RD21B Probable cysteine protease RD21B, Arabidopsis thaliana [Q9FMH8]

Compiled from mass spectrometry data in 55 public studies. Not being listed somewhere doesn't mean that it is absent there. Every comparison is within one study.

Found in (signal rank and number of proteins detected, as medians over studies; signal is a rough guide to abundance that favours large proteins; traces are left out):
- embryo	rank 160 of 1900 (1 study)
- cell suspension culture	rank 350 of 4800 (1 study)
- root	rank 370 of 4800 (7 studies, 110 to 1000)
- cultured cells	rank 900 of 5100 (2 studies, 660 to 1100)
- seedling	rank 920 of 3900 (18 studies, middle half 650 to 1400)
- seed	rank 1300 of 7800 (1 study)
- mature pollen	rank 1100 of 3700 (1 study)
- shoot	rank 1300 of 5200 (4 studies, 1000 to 2100)
- leaf	rank 1200 of 3100 (6 studies, 300 to 2000)
- whole plant	rank 1700 of 4600 (5 studies, 880 to 2100)
- dry seed	rank 1600 of 2800 (1 study)
- seedling (Arabidopsis thaliana with Actinacidiphila bryophytorum)	rank 1500 of 2400 (1 study)
- seedling (Arabidopsis thaliana with Actinacidiphila cocklensis)	rank 1500 of 2400 (1 study)
- leaf epidermis	rank 2000 of 3700 (1 study)
- leaf epidermis (Arabidopsis thaliana with Fusarium graminearum)	rank 2200 of 3600 (1 study)

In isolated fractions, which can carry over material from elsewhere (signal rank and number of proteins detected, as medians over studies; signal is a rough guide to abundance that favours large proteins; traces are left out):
- seedling, heat-stable proteome	rank 41 of 650 (1 study)
- hypocotyl, membranes	rank 90 of 910 (1 study)
- hypocotyl, cytosol	rank 420 of 2900 (1 study)
- root, plasma membrane	rank 820 of 4800 (1 study)
- cell suspension culture, soluble fraction	rank 970 of 6000 (1 study)
- seed, monosomes	rank 1300 of 6300 (1 study)
- cultured cells, clathrin-coated vesicles	rank 1000 of 3400 (1 study)
- seed, polysomes	rank 1400 of 5300 (1 study)

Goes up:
- simultaneous copper and iron deficiency vs control — rosette leaves of hydroponically grown Arabidopsis thaliana Col-0 plants — 1.6× (n=4)
- pNHP1 line vs wild type — leaves of 28-day-old Arabidopsis thaliana plants — 3.1× (n=3)
- pNHP2 line vs wild type — leaves of 28-day-old Arabidopsis thaliana plants — 3.1× (n=3)
- gnat7 knockout vs wild type — rosette leaves of 7-week-old Arabidopsis thaliana Col-0 plants grown in short days — 1.8× (n=4)
- 48 h vs 26 h after imbibition — seeds of Arabidopsis thaliana Col-0 — 13× (n=3)
- cycloheximide (24 h) vs no cycloheximide (24 h), wild type — 15-day-old Arabidopsis thaliana Col-0 seedlings grown on MS agar with 1% sucrose — 1.8× (n=5)
- lincomycin vs untreated, in Col-0 — 6-day-old Arabidopsis thaliana Col-0 seedlings — 1.8× (n=3)
- carbon starvation vs control with carbon — Arabidopsis thaliana Col-0 plants — 2.1× (n=4)
- nitrogen starvation vs control with nitrogen — Arabidopsis thaliana Col-0 plants — 2.7× (n=4)
- nitrogen starvation vs control with nitrogen, in atg5 knockout — Arabidopsis thaliana plants — 1.9× (n=4)
- nitrogen starvation vs control with nitrogen, in atg7 knockout — Arabidopsis thaliana plants — 2.2× (n=4)
- nitrogen starvation vs control with nitrogen, in atg8 nine-gene mutant — Arabidopsis thaliana plants — 1.9× (n=4)

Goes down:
- phosphate vs phosphate-starved — Arabidopsis thaliana suspension cell cultures — 1.6× (n=4)
- phosphite vs phosphate-starved — Arabidopsis thaliana suspension cell cultures — 2.3× (n=4)
- Cvi-0 vs Col-0, imbibed seeds, monosomal fraction — seeds of Arabidopsis thaliana accession Cvi-0 vs seeds of Arabidopsis thaliana accession Col-0 — 1.6× (n=3)
- Cvi-0 vs Col-0, imbibed seeds, polysomal fraction — seeds of Arabidopsis thaliana accession Cvi-0 vs seeds of Arabidopsis thaliana accession Col-0 — 8.7× (n=3)
- 72 h white light vs 0 h (etiolated) — whole seedlings of Arabidopsis thaliana Col-0 grown 3 days in the dark — 1.7× (n=3)
- 96 h white light vs 0 h (etiolated) — whole seedlings of Arabidopsis thaliana Col-0 grown 3 days in the dark — 1.9× (n=3)

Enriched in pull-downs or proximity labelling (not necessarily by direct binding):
- SPL-GFP anti-GFP pull-down vs input — anti-GFP pull-downs from nuclear extracts of induced inflorescences of Arabidopsis thaliana pSPL:SPL-GFP pAP1:AP1-GR ap1 cal plants at 9 days after induction vs nuclear extracts of induced inflorescences of Arabidopsis thaliana pSPL:SPL-GFP pAP1:AP1-GR ap1 cal plants at 9 days after induction — 4.8× (n=4)
- RPT4a pull-down vs untagged Col-0 control, both without ATP — affinity purifications from Arabidopsis thaliana seedlings — 2.3× (n=3)